Phytanoyl-CoA dioxygenase domain-containing protein 1 (PHYHD1), Homo sapiens

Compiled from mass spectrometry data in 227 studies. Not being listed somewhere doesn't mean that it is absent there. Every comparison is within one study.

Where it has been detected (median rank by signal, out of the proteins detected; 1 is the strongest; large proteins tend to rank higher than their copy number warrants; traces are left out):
germinal vesicle oocytes [rank 1100 of 6000 (1 study)]
articular chondrocytes [rank 1500 of 7200 (1 study)]
2-cell embryo [rank 1400 of 6100 (1 study)]
upper respiratory tract swabs (Homo sapiens with Severe acute respiratory syndrome coronavirus 2) [rank 670 of 1200 (1 study)]
medulla oblongata [rank 1100 of 2900 (1 study)]
breast [rank 1800 of 7300 (1 study)]
anterior lens capsule [rank 1500 of 5500 (1 study)]
mammary xenograft tumor (Homo sapiens with Mus musculus) [rank 1900 of 8100 (1 study)]
primary hepatocytes [rank 1600 of 5400 (2 studies, 1500 to 1600)]
cartilage chondrocytes [rank 1200 of 3100 (1 study)]
hepatocytes [rank 1300 of 3500 (7 studies, 990 to 2000)]
tear fluid [rank 1200 of 2700 (6 studies, 690 to 1300)]
liver [rank 1600 of 4800 (18 studies, middle half 1300 to 1800)]
kidney [rank 1400 of 3900 (3 studies, 1300 to 1700)]
exocrine pancreas [rank 1800 of 5800 (2 studies, 1500 to 2000)]
retina [rank 1500 of 4100 (2 studies, 1300 to 1700)]
oocytes [rank 1000 of 1900 (1 study)]
iPSC-derived retinal pigment epithelium [rank 2100 of 7600 (1 study)]
kidney tubulointerstitium [rank 2100 of 6800 (1 study)]
olfactory bulb [rank 1400 of 3000 (2 studies, 1200 to 1600)]
retinal pigment epithelium [rank 2300 of 7100 (1 study)]
skin [rank 2000 of 5200 (3 studies, 1300 to 2900)]
brainstem [rank 1700 of 4000 (1 study)]
dentate gyrus [rank 2000 of 4900 (1 study)]
endometrium [rank 1800 of 4000 (1 study)]
subcutaneous adipose tissue [rank 2000 of 4800 (2 studies, 1300 to 2700)]
CA1 region of hippocampus [rank 2200 of 5300 (1 study)]
femoral artery [rank 1800 of 3600 (1 study)]
ovary [rank 1400 of 2300 (1 study)]
myotubes [rank 2100 of 4800 (1 study)]
hepatocyte spheroids [rank 1800 of 3400 (2 studies)]
adrenal gland [rank 2600 of 6900 (2 studies, 1600 to 3600)]
lung [rank 3000 of 8800 (3 studies, 2500 to 4400)]
urinary bladder [rank 2200 of 4600 (1 study)]
blastocyst [rank 2500 of 5800 (1 study)]
MDA-MB-231 cells [rank 2500 of 5700 (19 studies, middle half 2000 to 3000)]
prostate [rank 1700 of 2500 (3 studies, 1500 to 3600)]
high-grade glioma [rank 1600 of 2300 (1 study)]
frontal cortex [rank 2500 of 5500 (2 studies, 1200 to 3700)]
exocrine pancreas parenchyma [rank 1600 of 2500 (1 study)]
liver spheroids [rank 2600 of 5900 (1 study)]
craniopharyngioma [rank 2400 of 5300 (1 study)]
soleus muscle [rank 2600 of 5800 (1 study)]
hippocampus [rank 2200 of 4200 (3 studies, 2100 to 2300)]
kidney cortex [rank 2300 of 4600 (2 studies, 2000 to 2600)]
entorhinal cortex [rank 2400 of 4800 (1 study)]
breast tumor [rank 2400 of 4900 (3 studies, 1700 to 3800)]
thyroid gland [rank 2200 of 4100 (2 studies, 1600 to 2800)]
left ventricle myocardium [rank 1800 of 2800 (1 study)]
cardiac organoids [rank 2500 of 5200 (2 studies, 2400 to 2600)]
pancreas [rank 2700 of 6200 (3 studies, 1600 to 3900)]
right atrium [rank 2500 of 5200 (1 study)]
bronchoalveolar lavage fluid [rank 2000 of 3200 (2 studies, 1300 to 2700)]
granulosa cells [rank 2700 of 5700 (1 study)]
honeycomb cyst airway [rank 2100 of 3500 (1 study)]
ovarian tumor [rank 3100 of 7300 (3 studies, 2600 to 4500)]
nasal epithelium ALI culture [rank 2400 of 4300 (1 study)]
ARPE-19 cells [rank 3400 of 8300 (1 study)]
nasal epithelium ALI culture (Homo sapiens with Severe acute respiratory syndrome coronavirus 2) [rank 2500 of 4300 (1 study)]
skeletal muscle [rank 2300 of 3700 (4 studies, 1600 to 2900)]
brown adipocytes [rank 2100 of 3100 (1 study)]
substantia nigra [rank 2800 of 5000 (2 studies, 2600 to 3000)]
kidney tubules [rank 2800 of 5000 (1 study)]
choroid plexus organoids [rank 3200 of 6300 (1 study)]
cerebellum [rank 2500 of 3800 (1 study)]
myocardium [rank 3100 of 6000 (1 study)]
temporal cortex [rank 2600 of 4300 (1 study)]
cultured adipocytes [rank 3100 of 6000 (1 study)]
white matter [rank 2900 of 5200 (2 studies, 1100 to 4800)]
tonsil [rank 2900 of 5000 (1 study)]
NALM-6 cells [rank 3700 of 8100 (1 study)]
perirhinal cortex [rank 2900 of 4900 (1 study)]
pancreatic islets [rank 2800 of 4700 (1 study)]
pancreatic stroma [rank 3000 of 5300 (1 study)]
lung tumor [rank 2900 of 4700 (3 studies, 2500 to 3000)]
skin fibroblasts [rank 3600 of 7300 (2 studies, 3400 to 3800)]
right atrial appendage [rank 2600 of 3900 (1 study)]
brain [rank 3000 of 5100 (1 study)]
prefrontal cortex [rank 3900 of 8500 (1 study)]
heart left ventricle [rank 3500 of 6800 (2 studies, 3300 to 3600)]
interventricular septum [rank 3100 of 5400 (1 study)]
T47D cells [rank 2900 of 4800 (1 study)]
D283 Med cells [rank 4300 of 9600 (1 study)]
LM2 cells [rank 3700 of 7400 (1 study)]
sperm [rank 3600 of 6800 (2 studies, 2200 to 5000)]
BT-474 cells [rank 3100 of 4800 (1 study)]
mobilized peripheral blood CD34+ cells [rank 4100 of 8300 (1 study)]
BT-549 cells [rank 3100 of 4800 (1 study)]
synovial fibroblasts [rank 3500 of 6000 (1 study)]
melanoma [rank 3200 of 4800 (1 study)]
ovarian carcinoma [rank 3000 of 4400 (1 study)]
skin tumor [rank 3700 of 6500 (1 study)]
IGROV1 cells [rank 3300 of 5200 (1 study)]
Hs 578T cells [rank 3500 of 5500 (1 study)]
DU145 cells [rank 3700 of 6200 (2 studies, 3500 to 4000)]
thoracic aorta [rank 3900 of 6800 (1 study)]
HEK293T cells [rank 4400 of 8300 (4 studies, 1000 to 4900)]
cancer cell lines [rank 4100 of 7300 (1 study)]
testis [rank 3600 of 5700 (1 study)]
lentoid bodies [rank 4500 of 8700 (1 study)]
A2780 cells [rank 4300 of 7600 (2 studies, 3600 to 4900)]
tumor [rank 3900 of 6200 (1 study)]
luminal progenitor cells [rank 3800 of 5800 (1 study)]
dermal fibroblasts [rank 4300 of 7100 (2 studies, 3900 to 4700)]
cerebral cortex [rank 3800 of 5600 (3 studies, 3200 to 3800)]
embryonic stem cells [rank 4300 of 7200 (1 study)]
iPSC-derived cardiomyocytes [rank 4800 of 8800 (2 studies, 3300 to 6300)]
MFM223 and MDA-MB-231 cells [rank 4300 of 6900 (1 study)]
HepG2 cells [rank 4700 of 8000 (6 studies, 3500 to 5400)]
synovial membrane [rank 4400 of 7000 (1 study)]
ovarian clear cell carcinoma cells [rank 4100 of 6100 (1 study)]
liver metastasis [rank 4600 of 7000 (1 study)]
trophectoderm-like cells [rank 5100 of 8600 (1 study)]
skin organoid epidermis [rank 4700 of 7100 (1 study)]
Huh7 cells [rank 5800 of 9800 (3 studies, 5100 to 6800)]
HEK293 cells [rank 5300 of 8200 (5 studies, 4600 to 6100)]
hESC-derived organoids [rank 5000 of 7200 (1 study)]
IMR-90 cells [rank 5800 of 8800 (1 study)]
embryoid bodies [rank 6000 of 9000 (1 study)]

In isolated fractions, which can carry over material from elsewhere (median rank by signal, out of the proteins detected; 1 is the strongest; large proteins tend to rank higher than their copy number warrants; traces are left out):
MDA-MB-231 cells, cytosol [rank 860 of 4200 (1 study)]

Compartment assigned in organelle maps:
cytosol [HEK293 cells, SGBS adipocytes]

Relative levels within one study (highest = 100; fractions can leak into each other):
T47D cells 100, CAL-51 cells 55, BT-20 cells 36, HCC1419 cells 30, down to SUM149PT cells 17
MDA-MB-231 cells 100, HCC1599 cells 16, MDA-MB-468 cells 16, SUM185PE cells 15, down to HCC1937 cells 14
hepatocytes 100, liver sinusoidal endothelial cells 2, hepatic stellate cells 1
MN-60 cells 100, RCH-ACV cells 88, COG-LL-402h cells 85, 697 cells 69, down to PEER cells 10
HuH-6 cells 100, HepG2 cells 74, Huh7 cells 54, HLE cells 13
Huh-6 cells 100, HepG2 cells 73, Huh7 cells 54, HLE cells 13
fractions of MDA-MB-231 cells: large extracellular vesicles 100, blebbisomes 58, motile vesicles 46, small extracellular vesicles 44

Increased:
rosiglitazone vs solvent control — adipocytes differentiated in culture from stromal vascular fraction cells of human subcutaneous adipose tissue — 1.6-fold (n=7)
embryoid body differentiation vs undifferentiated stem cells — embryoid bodies differentiated from human HS980 embryonic stem cells vs human HS980 embryonic stem cells — 2.6-fold (n=3)
C9ORF72 frontotemporal dementia vs control — synaptosomes from postmortem human frontal cortex — 2.8-fold (n=10)
E326K GCase overexpression vs empty vector — human Flp-In T-REx HEK293 cells inducibly expressing V5-FLAG-tagged GCase or empty vector — 1.4-fold (n=2)
chronic heat stress 39 °C for 4 days vs 37 °C, Hsp90α knockout — human HEK293T cells — 2.2-fold (n=3)
chronic heat stress 39 °C for 4 days vs 37 °C, Hsp90β knockout — human HEK293T cells — 1.9-fold (n=3)
day 7 vs day 0 of differentiation — human imBMEP-A immortalized bone marrow erythroid progenitor cells — quantified only in Day 7 (n=8)
serum starvation (0.01% FBS, 1 day) vs complete medium — proliferative early-passage human IMR90 lung fibroblasts — 2.1-fold (n=3)
day 2 vs day 0 of neuronal differentiation — H9 human embryonic stem cells differentiating into induced neurons by NGN2 induction — 2-fold (n=2)
day 4 vs day 0 of neuronal differentiation — H9 human embryonic stem cells differentiating into induced neurons by NGN2 induction — 2.2-fold (n=2)
day 6 vs day 0 of neuronal differentiation — H9 human embryonic stem cells differentiating into induced neurons by NGN2 induction — 2.1-fold (n=2)
day 8 vs day 0 of neuronal differentiation — H9 human embryonic stem cells differentiating into induced neurons by NGN2 induction — 1.4-fold (n=2)
day 60 vs day 5 of maturation, wild type — human iPSC-derived cardiomyocytes — 4.2-fold (n=3)
day 17 of differentiation vs day 0 — human induced pluripotent stem cells differentiated into keratinocytes in culture — 1.9-fold (n=5)
day 3 of neuronal differentiation vs undifferentiated iPSCs — human KOLF2.1J iPSCs differentiated into neurons in culture — 2.9-fold (n=5)
lung adenocarcinoma vs squamous cell carcinoma — formalin-fixed paraffin-embedded non-small cell lung cancer tissue — 1.8-fold (n=14)
A-83-01 vs no inhibitor, both with TGFb — human LX2 hepatic stellate cells — 1.9-fold (n=3)
co-culture with neural progenitor cells vs spheroids alone — human MCF-7 breast cancer cells FACS-sorted from 3D spheroids — 1.4-fold (n=4)
MDA-MB-231 triple-negative breast cancer cells vs non-tumorigenic MCF-10A cells — human MDA-MB-231 breast cancer cells vs human MCF-10A breast epithelial cells — 16-fold (n=9)
DOT1L inhibitor plus EZH2 inhibitor vs DMSO — human OCI-Ly8 diffuse large B cell lymphoma cells — 1.5-fold (n=4)
semantic dementia vs non-demented controls — laser-microdissected grey matter of temporal cortex from human post-mortem brain — 4.1-fold (n=22)
early-onset Alzheimer's disease vs age-matched cognitively unimpaired younger controls — post-mortem middle temporal lobe grey matter from human donors — 3.3-fold (n=11)
late-onset Alzheimer's disease vs age-matched cognitively unimpaired older controls — post-mortem middle temporal lobe grey matter from human donors — 2.1-fold (n=31)
etoposide-resistant WERI-ETOR vs parental WERI-RB1 — human WERI-RB1 retinoblastoma cells — 2.7-fold (n=5)
MS chronic inactive lesion vs control white matter — laser-microdissected formalin-fixed post-mortem human brain tissue — 3.6-fold (n=3)

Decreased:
adrenocortical tumour vs normal adrenal tissue — adrenal gland tissue from children — 4-fold (n=32)
neoplastic parenchyma vs histologically healthy acinar parenchyma — microdissected parenchymal regions of pancreas from pancreatic ductal adenocarcinoma patients — 1.9-fold (n=9)
cerebral amyloid angiopathy vs non-demented controls (Braak 0-3) — frontal cortex tissue homogenates from human donors — 1.9-fold (n=5)
chronic heat stress 39 °C for 1 day vs 37 °C, wild type — human HEK293T cells — 1.5-fold (n=3)
replicative senescent vs proliferative — NP-40-soluble fraction of human IMR90 lung fibroblasts — quantified only in Proliferative (n=4)
replicative senescent vs proliferative, both ATP-supplemented — NP-40-soluble fraction of human IMR90 lung fibroblasts — quantified only in Proliferative ATP (n=4)
replicative senescent vs proliferative — total lysate of human IMR90 lung fibroblasts — quantified only in Proliferative (n=4)
replicative senescence vs proliferative — human IMR90 lung fibroblasts — quantified only in Proliferative (n=4)
replicative senescence vs proliferative, both treated with 8 uM Bortezomib for 4 h — human IMR90 lung fibroblasts — quantified only in Prolif. + Bortezomib (n=4)
lesional vs non-lesional skin of psoriasis patients — laser-microdissected inner epidermis (excluding stratum corneum) of human skin biopsies — 2.2-fold (n=8)
day 10 of neuronal differentiation vs undifferentiated iPSCs — human KOLF2.1J iPSCs differentiated into neurons in culture — 2.3-fold (n=5)
day 4 of differentiation vs day 0 iPSCs — human Ff-I01 iPSCs differentiated into hepatocyte-like cells in 2D culture — 2.5-fold (n=2)
day 7 of differentiation vs day 0 iPSCs — human Ff-I01 iPSCs differentiated into hepatocyte-like cells in 2D culture — 4-fold (n=3)
day 9 of differentiation vs day 0 iPSCs — human Ff-I01 iPSCs differentiated into hepatocyte-like cells in 2D culture — 2.8-fold (n=3)
day 11 of differentiation vs day 0 iPSCs — human Ff-I01 iPSCs differentiated into hepatocyte-like cells in 2D culture — 3.1-fold (n=3)
day 13 of differentiation vs day 0 iPSCs — human Ff-I01 iPSCs differentiated into hepatocyte-like cells in 2D culture — 2.2-fold (n=3)
chromophobe renal cell carcinoma tumour vs adjacent healthy kidney tissue — adjacent non-tumour kidney tissue from patients with chromophobe renal cell carcinoma — quantified only in healthy kidney (n=10)
hepatocellular carcinoma tumor vs adjacent non-tumor tissue — liver tissue from patients with hepatocellular carcinoma — 6.8-fold (n=124)
hepatocellular carcinoma tumor vs matched adjacent non-tumor tissue — liver tissue of hepatocellular carcinoma patients — 6.3-fold (n=8)
lymphocyte-rich hepatocellular carcinoma vs adjacent normal tissue — formalin-fixed paraffin-embedded liver tissue from patients with hepatocellular carcinoma — 1.9-fold (n=13)
hepatocellular carcinoma tumor vs adjacent non-tumorous liver — immune cell-depleted cell pellets (tumor, hepatocyte and stromal cells) from liver tissue of patients with hepatocellular carcinoma — 8.9-fold (n=29)
severe alcohol-related hepatitis vs healthy liver — RIPA-soluble protein fraction of human liver tissue — 1.8-fold (n=11)
large cell carcinoma vs adenocarcinoma — early-stage non-small cell lung cancer tumours — 1.3-fold (n=22)
doxycycline-induced expanded PABPN1 (Ala16) vs vehicle — cytosolic fraction of human MB135 myoblasts with inducible PABPN1 Ala16 — 1.6-fold (n=3)
CX-5461 (18 h) vs untreated — human MDA-MB-231 breast cancer cells — 1.6-fold (n=5)
BMH-21 (18 h) vs untreated — human MDA-MB-231 breast cancer cells — 1.7-fold (n=5)
IGF1 supplementation vs none, day 3 of differentiation — primary human myotubes differentiated in culture from skeletal muscle myoblasts in serum-free medium — 1.6-fold (n=4)
IGF1 supplementation vs none, day 5 of differentiation — primary human myotubes differentiated in culture from skeletal muscle myoblasts in serum-free medium — 1.5-fold (n=4)
acinar cell carcinoma vs normal — formalin-fixed paraffin-embedded pancreas tissue from people — 1.7-fold (n=9)
signet ring carcinoma cells vs non-cancerous epithelial cells — laser-microdissected cells from formalin-fixed prostate tissue of a patient with signet ring cell carcinoma — 5.1-fold (n=3)
48 h after enzymatic dissociation vs undissociated monolayer — human induced pluripotent stem cell-derived retinal pigment epithelium monolayers — 1.8-fold (n=3)
rosiglitazone vs DMSO (8 days) — in vitro differentiated human SGBS adipocytes — 1.5-fold (n=3)
10 µM TBBPA vs DMSO (8 days) — in vitro differentiated human SGBS adipocytes — 2-fold (n=4)
10 µM TBBPS vs DMSO (8 days) — in vitro differentiated human SGBS adipocytes — 1.6-fold (n=4)
10 µM TCBPA vs DMSO (8 days) — in vitro differentiated human SGBS adipocytes — 1.7-fold (n=4)

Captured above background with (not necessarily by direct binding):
N-terminally FLAG-HA-tagged FAM98B pull-down vs parental cells without construct — anti-FLAG pull-downs from human HEK Flp-In T-REx 293 cells — 6.6-fold (n=3)
C-terminally FLAG-HA-tagged FAM98B pull-down vs parental cells without construct — anti-FLAG pull-downs from human HEK Flp-In T-REx 293 cells — 2.5-fold (n=3)

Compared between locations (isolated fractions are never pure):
FOXJ1-positive vs FOXJ1-negative epithelium — laser-microdissected epithelial cells from human fallopian tube lesions and high-grade serous carcinoma — 2.6-fold lower (n=25)
hepatic stellate cells vs hepatocytes — Homo sapiens — 90-fold lower (n=3)
liver sinusoidal endothelial cells vs hepatocytes — Homo sapiens — 35-fold lower (n=3)
islets vs exocrine tissue, non-pregnant — Homo sapiens — 3.4-fold lower (n=6)
fibroblast-like synoviocytes vs mesenchymal stromal cells — Homo sapiens — 3.1-fold higher (n=5)